**Pafah1b3 Platelet-activating factor acetylhydrolase IB subunit alpha1, Mus musculus (entries 1 to 197 of 394)**

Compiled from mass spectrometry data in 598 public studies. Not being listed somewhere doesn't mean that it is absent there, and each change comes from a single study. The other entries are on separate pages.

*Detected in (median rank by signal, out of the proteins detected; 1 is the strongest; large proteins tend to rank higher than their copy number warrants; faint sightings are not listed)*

  late 2-cell embryo [no. 170 of 5200 (2 studies, 160 to 180)]
  embryonic cerebral cortex [no. 190 of 6200 (2 studies, 120 to 260)]
  late 1-cell embryo [no. 190 of 5200 (2 studies, 160 to 210)]
  MII oocytes [no. 210 of 5200 (3 studies, 160 to 330)]
  bone marrow pro/pre-B cells [no. 210 of 4200 (1 study)]
  pancreatic epithelial cells [no. 250 of 5400 (1 study)]
  neocortex [no. 370 of 5100 (1 study)]
  primary myoblasts [no. 410 of 6000 (1 study)]
  distal colon [no. 460 of 6000 (1 study)]
  cortical neurons [no. 410 of 4900 (9 studies, middle half 330 to 570)]
  pancreatic cancer cells [no. 520 of 7100 (1 study)]
  neural progenitor cells [no. 440 of 4600 (2 studies, 310 to 570)]
  cardiac outflow tract [no. 520 of 6200 (1 study)]
  inhibitory forebrain neurons [no. 410 of 3800 (1 study)]
  hippocampal neurons [no. 590 of 7300 (2 studies, 470 to 710)]
  forearm bone [no. 550 of 6400 (1 study)]
  small cell lung cancer cells [no. 530 of 5700 (1 study)]
  primary neurons [no. 510 of 5000 (2 studies, 510 to 520)]
  femur [no. 440 of 3700 (2 studies, 320 to 560)]
  mini-oocytes [no. 600 of 6000 (1 study)]
  somites [no. 680 of 7500 (1 study)]
  oocytes [no. 350 of 2000 (8 studies, middle half 280 to 440)]
  intestinal organoids [no. 540 of 4600 (3 studies, 320 to 780)]
  pelvis [no. 630 of 6100 (1 study)]
  2-cell embryo [no. 350 of 1800 (2 studies, 280 to 410)]
  pluripotent stem cells [no. 690 of 7000 (1 study)]
  colon (Mus musculus with Citrobacter rodentium) [no. 570 of 4700 (1 study)]
  oocytes and preimplantation embryos [no. 430 of 2600 (1 study)]
  calvaria [no. 560 of 4600 (1 study)]
  reprogrammed hepatocytes [no. 520 of 3800 (1 study)]
  anterior presomitic mesoderm [no. 730 of 7500 (1 study)]
  4-cell embryo [no. 350 of 1700 (4 studies, 170 to 410)]
  metaphase II oocytes [no. 350 of 1600 (1 study)]
  1-cell embryo [no. 390 of 2000 (2 studies, 340 to 440)]
  8-cell embryo [no. 380 of 1900 (4 studies, 190 to 530)]
  proximal colon [no. 680 of 5900 (1 study)]
  cortical cultures (Mus musculus with Human alphaherpesvirus 1) [no. 580 of 4100 (1 study)]
  neuroblastoma tumor [no. 830 of 8200 (2 studies, 360 to 1300)]
  intestinal crypts [no. 590 of 4100 (1 study)]
  cortical cultures [no. 480 of 2700 (2 studies, 240 to 720)]
  ovary [no. 770 of 6900 (2 studies, 410 to 1100)]
  cortical projection neurons [no. 360 of 1400 (1 study)]
  C2C12 cells [no. 820 of 7200 (1 study)]
  B cells [no. 780 of 6000 (1 study)]
  KPK cells [no. 600 of 3700 (1 study)]
  mammary tumor cells [no. 530 of 2800 (2 studies, 480 to 580)]
  pancreatic beta cells [no. 520 of 2700 (2 studies, 480 to 570)]
  iKras PDAC cells [no. 730 of 5100 (1 study)]
  thymus [no. 910 of 7800 (3 studies, 890 to 1100)]
  hypothalamus [no. 640 of 3900 (9 studies, middle half 550 to 990)]
  jejunum [no. 780 of 5400 (3 studies, 630 to 1000)]
  embryo head [no. 920 of 7400 (1 study)]
  activated splenocytes [no. 760 of 5000 (1 study)]
  morula [no. 540 of 2400 (4 studies, 210 to 710)]
  spleen B cells [no. 850 of 5900 (2 studies, 540 to 1200)]
  embryo [no. 820 of 5400 (2 studies, 120 to 1500)]
  blastocyst [no. 730 of 4200 (5 studies, 440 to 1500)]
  lens [no. 630 of 3100 (2 studies, 630 to 640)]
  intestine [no. 900 of 6000 (4 studies, 120 to 1200)]
  posterior presomitic mesoderm [no. 1000 of 7400 (1 study)]
  GT1-7 cells [no. 720 of 3700 (1 study)]
  cortico-hippocampal neurons [no. 740 of 3800 (1 study)]
  testis [no. 900 of 5500 (8 studies, middle half 620 to 1300)]
  cecum [no. 820 of 4200 (1 study)]
  LM3 cells [no. 960 of 5800 (1 study)]
  olfactory bulb [no. 780 of 3600 (3 studies, 750 to 1000)]
  AML12 cells [no. 830 of 4100 (3 studies, 550 to 840)]
  Hepa 1-6 cells [no. 1000 of 6100 (2 studies, 940 to 1100)]
  spermatocytes [no. 1100 of 7000 (1 study)]
  spleen [no. 1100 of 6100 (11 studies, middle half 780 to 1300)]
  retina [no. 780 of 3000 (16 studies, middle half 700 to 980)]
  orthotopic ovarian tumor [no. 430 of 930 (1 study)]
  peritoneal mast cells [no. 990 of 4700 (1 study)]
  bone marrow stromal cells [no. 410 of 800 (1 study)]
  colonic mucus [no. 570 of 1500 (1 study)]
  MutuDC cells [no. 1200 of 6400 (1 study)]
  EpH4 cells [no. 620 of 1800 (1 study)]
  tail tendon [no. 710 of 2300 (1 study)]
  peripheral nerve [no. 800 of 2900 (1 study)]
  cortical neurons (Mus musculus with West Nile virus) [no. 1000 of 4800 (1 study)]
  colon enterocytes [no. 580 of 1500 (1 study)]
  ventral tegmental area [no. 860 of 3200 (1 study)]
  spinal cord [no. 860 of 3300 (5 studies, 760 to 1600)]
  hematopoietic stem cells [no. 1100 of 5100 (2 studies, 990 to 1200)]
  ileum [no. 940 of 3800 (2 studies, 820 to 1100)]
  round spermatids [no. 1200 of 6100 (2 studies, 600 to 1800)]
  colon crypt stem cells [no. 610 of 1600 (1 study)]
  microglia [no. 1200 of 6100 (8 studies, middle half 1000 to 1400)]
  full-grown oocytes [no. 870 of 3200 (2 studies, 330 to 1400)]
  intestinal epithelial cells [no. 1300 of 7300 (1 study)]
  neural retina [no. 1200 of 6200 (2 studies, 670 to 1800)]
  calvarial osteoblasts [no. 1100 of 4800 (1 study)]
  preMegE bone marrow progenitors [no. 1000 of 4200 (1 study)]
  activated B cells [no. 1400 of 7800 (2 studies)]
  tear fluid [no. 580 of 1300 (2 studies, 440 to 720)]
  neural stem cells [no. 1000 of 4000 (3 studies, 190 to 2100)]
  lens fiber cells [no. 780 of 2300 (1 study)]
  type II pneumocytes [no. 660 of 1600 (1 study)]
  colon absorptive progenitor cells [no. 660 of 1600 (1 study)]
  cornea [no. 490 of 880 (1 study)]
  NIH-3T3 cells [no. 1100 of 4600 (8 studies, middle half 890 to 1400)]
  renal proximal tubule cells [no. 750 of 2000 (1 study)]
  mIMCD-3 cells [no. 1200 of 5100 (2 studies, 760 to 1600)]
  spermatogonia [no. 1300 of 5900 (2 studies, 1200 to 1400)]
  head [no. 1300 of 5800 (1 study)]
  cultured hippocampal neurons [no. 1100 of 4400 (1 study)]
  bone marrow-derived macrophages [no. 1300 of 6200 (8 studies, middle half 1300 to 2000)]
  Paneth cells [no. 1200 of 4600 (1 study)]
  colon [no. 990 of 3300 (12 studies, middle half 800 to 1100)]
  back skin [no. 1000 of 3600 (1 study)]
  stomach [no. 1500 of 7700 (3 studies, 180 to 3200)]
  cultured microglia [no. 1500 of 7000 (1 study)]
  marginal zone B cells [no. 1200 of 4900 (1 study)]
  gastruloids [no. 1200 of 5000 (1 study)]
  splenic marginal zone B cells [no. 1200 of 4900 (1 study)]
  Pfa1 cells [no. 1100 of 4100 (1 study)]
  hepatoma cells [no. 1600 of 8600 (1 study)]
  cornea (Mus musculus with Homo sapiens) [no. 510 of 830 (1 study)]
  saliva [no. 940 of 2700 (1 study)]
  peritoneal exudate cells [no. 1200 of 4700 (1 study)]
  RAW264.7 cells [no. 1300 of 4900 (5 studies, 610 to 2300)]
  pre-B cells [no. 1000 of 3000 (2 studies, 310 to 1700)]
  Paneth cells (Mus musculus with Salmonella enterica) [no. 1200 of 4600 (1 study)]
  alveolar type 2 cells [no. 1100 of 3700 (1 study)]
  blood plasma [no. 900 of 2400 (1 study)]
  nucleus accumbens [no. 1300 of 5400 (1 study)]
  pancreatic cancer organoids [no. 1300 of 5100 (1 study)]
  T cells [no. 1300 of 5100 (4 studies, 980 to 2800)]
  pancreatic islets [no. 1400 of 5900 (5 studies, 1100 to 2800)]
  colon tuft cells [no. 540 of 830 (1 study)]
  skin fibroblasts [no. 1400 of 5400 (1 study)]
  cortical thymic epithelial cells [no. 1000 of 2900 (1 study)]
  embryonic fibroblasts [no. 1400 of 5500 (23 studies, middle half 1100 to 1800)]
  granulosa cells [no. 1100 of 3200 (1 study)]
  C2C12 myoblasts [no. 790 of 1700 (1 study)]
  colon secretory progenitor cells [no. 650 of 1100 (1 study)]
  NSC-34 cells [no. 1500 of 6300 (1 study)]
  kidney medullary cells [no. 1300 of 4200 (1 study)]
  mixed forebrain culture [no. 1100 of 3300 (1 study)]
  cytotoxic T cells [no. 1600 of 6600 (5 studies, 1300 to 2600)]
  C2C12 myotubes [no. 1200 of 3700 (4 studies, 680 to 2600)]
  bone marrow inflammatory monocytes [no. 1600 of 6700 (1 study)]
  trachea [no. 680 of 1100 (1 study)]
  forepaw [no. 1200 of 3500 (1 study)]
  Neuro-2a cells [no. 1500 of 5200 (4 studies, 970 to 2500)]
  CGR8 cells [no. 1600 of 6000 (1 study)]
  RIL-175 cells [no. 910 of 1900 (1 study)]
  KP-1 cells [no. 1300 of 3600 (1 study)]
  brainstem [no. 1500 of 5000 (2 studies)]
  preCFU-E bone marrow progenitors [no. 1400 of 4400 (1 study)]
  medial forebrain bundle [no. 820 of 1500 (1 study)]
  AML cells [no. 1600 of 5600 (1 study)]
  large intestine [no. 1800 of 7300 (1 study)]
  thalamus [no. 2000 of 8800 (1 study)]
  sperm [no. 1500 of 4600 (2 studies, 1100 to 1900)]
  brain [no. 1600 of 5100 (39 studies, middle half 1300 to 2200)]
  circle of Willis [no. 1400 of 4000 (1 study)]
  paw skin [no. 1800 of 6900 (2 studies, 1600 to 2000)]
  mast cells [no. 1800 of 6600 (1 study)]
  lung tumor [no. 1600 of 5000 (2 studies, 890 to 2200)]
  skin [no. 1100 of 2700 (3 studies, 250 to 1700)]
  cerebellum [no. 1300 of 3600 (11 studies, middle half 880 to 1500)]
  lung adenocarcinoma cells [no. 1700 of 5500 (1 study)]
  pulmonary artery smooth muscle cells [no. 1100 of 2200 (1 study)]
  3T3-L1 adipocytes [no. 1200 of 3000 (1 study)]
  sublingual gland [no. 1400 of 3900 (1 study)]
  spinal cord neural stem cells [no. 1700 of 5400 (1 study)]
  pericytes [no. 1600 of 5000 (1 study)]
  induced regulatory T cells [no. 1400 of 3800 (1 study)]
  germinal vesicle oocytes [no. 1400 of 3800 (2 studies, 290 to 2500)]
  embryonic stem cells [no. 1600 of 5000 (23 studies, middle half 1400 to 2200)]
  fibroblasts [no. 1900 of 6400 (2 studies, 1700 to 2000)]
  cortex [no. 1700 of 5400 (2 studies, 630 to 2800)]
  cochlea [no. 840 of 1300 (1 study)]
  frontal cortex [no. 1700 of 5400 (2 studies, 1600 to 1800)]
  corpus callosum [no. 1700 of 5100 (2 studies, 1500 to 1900)]
  retinal progenitor cells [no. 1600 of 4700 (1 study)]
  colon epithelial cells [no. 1600 of 4700 (5 studies, 1200 to 2100)]
  Th17 cells [no. 1600 of 4600 (2 studies, 1400 to 1800)]
  back skin dermis [no. 1000 of 1900 (1 study)]
  CLU177 cells [no. 1600 of 4100 (1 study)]
  gastric epithelial cells [no. 1600 of 4400 (1 study)]
  CT26 cells [no. 1100 of 2100 (1 study)]
  ear dermis [no. 1100 of 2000 (1 study)]
  preosteoclasts [no. 1900 of 5600 (1 study)]
  small intestine epithelium [no. 1700 of 4200 (2 studies, 1200 to 2200)]
  submandibular gland [no. 1600 of 3900 (1 study)]
  blood progenitor cells [no. 2400 of 8300 (1 study)]
  lymph node T cells [no. 2200 of 7000 (1 study)]
  hippocampus [no. 1800 of 4500 (32 studies, middle half 1600 to 2300)]
  cerebrospinal fluid [no. 1100 of 1800 (1 study)]
  CD8+ T cells [no. 2100 of 6600 (13 studies, middle half 1800 to 2800)]
  splenic red pulp macrophages [no. 2100 of 6400 (1 study)]
  medial prefrontal cortex [no. 1300 of 2400 (1 study)]
  ML-1 cells [no. 2300 of 7000 (1 study)]
  MIN6 cells [no. 2100 of 5600 (2 studies, 530 to 3600)]
  gonadal white adipocytes [no. 2400 of 7600 (1 study)]